# Gjd2 – Gap junction delta-2 protein, Mus musculus

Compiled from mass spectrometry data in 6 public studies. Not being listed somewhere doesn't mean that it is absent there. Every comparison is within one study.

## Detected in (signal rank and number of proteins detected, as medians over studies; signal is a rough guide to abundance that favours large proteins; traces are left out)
• retina	#4000 of 7300 (3 studies, 2600 to 5100)
• pancreatic islets	#5100 of 8500 (2 studies, 4400 to 5800)

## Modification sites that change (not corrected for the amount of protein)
• S293 phosphorylation (O54851): norepinephrine (30 min) vs untreated, in isolated pancreatic islets of mice: 1.5-fold lower (n=3)
• S306 phosphorylation (O54851): norepinephrine (30 min) vs untreated, in isolated pancreatic islets of mice: 1.9-fold lower (n=3)